## E3 ubiquitin-protein ligase HAKAI homolog (HAKAI) in Arabidopsis thaliana

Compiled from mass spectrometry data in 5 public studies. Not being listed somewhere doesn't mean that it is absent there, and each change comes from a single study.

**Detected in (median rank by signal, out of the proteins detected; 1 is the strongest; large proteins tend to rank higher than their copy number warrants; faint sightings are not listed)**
- whole plant | rank 6900 of 10000 (1 study)

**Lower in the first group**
- Cvi-0 vs Col-0, imbibed seeds, monosomal fraction — seeds of Arabidopsis thaliana accession Cvi-0 vs seeds of Arabidopsis thaliana accession Col-0 — 11× (n=3)
- Cvi-0 vs Col-0, imbibed seeds, polysomal fraction — seeds of Arabidopsis thaliana accession Cvi-0 vs seeds of Arabidopsis thaliana accession Col-0 — 3× (n=3)

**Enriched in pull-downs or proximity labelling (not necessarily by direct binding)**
- SPL-GFP anti-GFP pull-down vs input — anti-GFP pull-downs from nuclear extracts of induced inflorescences of Arabidopsis thaliana pSPL:SPL-GFP pAP1:AP1-GR ap1 cal plants at 9 days after induction vs nuclear extracts of induced inflorescences of Arabidopsis thaliana pSPL:SPL-GFP pAP1:AP1-GR ap1 cal plants at 9 days after induction — 13× (n=4)
- HAKAI-GFP pull-down vs wild-type control — GFP-Trap pull-downs from crosslinked nuclei of 2-week-old Arabidopsis thaliana seedlings — quantified only in HAKAI-GFP (n=2)
- AP1 pull-down vs YFP alone — GFP-trap pull-downs from nuclei of Arabidopsis thaliana shoot tissue — 3.4× (n=3)
- CHR4 pull-down vs YFP alone — GFP-trap pull-downs from nuclei of Arabidopsis thaliana shoot tissue — 3.7× (n=3)